== CHL1 (ATP-dependent DNA helicase CHL1) in Saccharomyces cerevisiae ==

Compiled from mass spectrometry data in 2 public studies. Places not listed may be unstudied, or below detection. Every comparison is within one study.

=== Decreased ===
  whole-cell homogenate of Saccharomyces cerevisiae (strain SSY122) cells grown in SCD medium | 8 mM DTT (2 h) vs untreated | quantified only in untreated (n=3)
  whole-cell homogenate of Saccharomyces cerevisiae (strain SSY122) cells grown in SCD medium | 2 ug/ml tunicamycin (3 h) vs untreated | quantified only in untreated (n=3)

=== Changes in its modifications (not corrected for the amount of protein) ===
  S189 phosphorylation (P22516): Saccharomyces cerevisiae wild-type cells grown in synthetic dextrose complete medium | nitrogen starvation vs exponential growth, wild type | 2.2x higher (n=6)